## DNAJC10, DnaJ homolog subfamily C member 10 in Gallus gallus

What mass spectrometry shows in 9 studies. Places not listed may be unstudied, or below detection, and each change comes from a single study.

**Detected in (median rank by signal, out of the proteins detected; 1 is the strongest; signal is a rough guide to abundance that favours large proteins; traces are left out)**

  bursa of Fabricius (Gallus gallus with Reticuloendotheliosis virus); #890 of 5600 (1 study)
  embryonic fibroblasts; #680 of 2300 (1 study)
  liver; #1200 of 5300 (1 study)
  DT40 cells; #1200 of 5100 (2 studies, 1200 to 1300)
  chondrogenic micromass culture; #1400 of 5900 (1 study)
  midbrain; #2200 of 5800 (1 study)
  brain; #3300 of 6300 (1 study)

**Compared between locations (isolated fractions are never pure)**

  migrasomes (collagen) vs cell body — Gallus gallus embryo cells — 3.4× higher (n=3)
  migrasomes (trypsin) vs cell body — Gallus gallus embryo cells — 3× higher (n=2)